Rattus norvegicus Arl15 (ADP-ribosylation factor-like protein 15)

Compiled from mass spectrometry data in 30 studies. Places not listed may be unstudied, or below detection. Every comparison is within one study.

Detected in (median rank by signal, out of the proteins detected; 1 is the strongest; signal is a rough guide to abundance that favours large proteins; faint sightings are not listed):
  glomerulus; no. 1800 of 6200 (1 study)
  kidney tubules; no. 1800 of 5900 (1 study)
  kidney; no. 2500 of 7600 (2 studies, 2000 to 2900)
  hippocampus; no. 2000 of 4600 (8 studies, middle half 1400 to 2300)
  cerebral cortex; no. 1800 of 3900 (1 study)
  medial prefrontal cortex; no. 2000 of 4500 (1 study)
  bone marrow mesenchymal stromal cells; no. 2700 of 7300 (1 study)
  nucleus accumbens; no. 2700 of 5900 (2 studies, 2300 to 3200)
  cortical neurons; no. 2400 of 4700 (1 study)
  cerebellar white matter; no. 2500 of 4900 (1 study)
  cerebellum molecular layer; no. 2600 of 5100 (1 study)
  spinal cord; no. 3100 of 7100 (1 study)
  frontal cortex; no. 3200 of 5800 (2 studies, 3100 to 3400)
  medial amygdala; no. 2900 of 4500 (1 study)
  lung; no. 3900 of 7600 (2 studies, 3400 to 4500)
  primitive heart tube; no. 3800 of 7100 (1 study)
  left ventricle; no. 3800 of 5400 (1 study)
  right atrium; no. 4000 of 5700 (1 study)
  heart; no. 4200 of 6500 (2 studies, 4100 to 4400)
  cultured neuronal cells; no. 4300 of 6300 (1 study)
  heart primordium; no. 4800 of 7200 (1 study)
  INS-1E cells; no. 6100 of 10000 (1 study)

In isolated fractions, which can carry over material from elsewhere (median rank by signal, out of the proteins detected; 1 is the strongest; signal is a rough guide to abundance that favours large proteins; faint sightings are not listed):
  hippocampus, synaptosomes; no. 540 of 1800 (1 study)

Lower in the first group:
  angiotumoroid (tumor cells plus microvascular fragments) vs microvascular fragment spheroid, in angiotumoroids of primary rat breast tumor cells co-cultured with adipose-derived microvascular fragments in low-attachment culture vs spheroids of rat adipose-derived microvascular fragments grown in low-attachment culture: 2.3-fold (n=4)
  3 days of differentiation vs undifferentiated myoblasts, in membrane-enriched fraction of rat L6 myoblast cell line differentiated into myotubes: 1.7-fold (n=3)
  7-day myotubes vs undifferentiated myoblasts, in membrane-enriched fraction of rat L6 myoblast cell line differentiated into myotubes: 2-fold (n=3)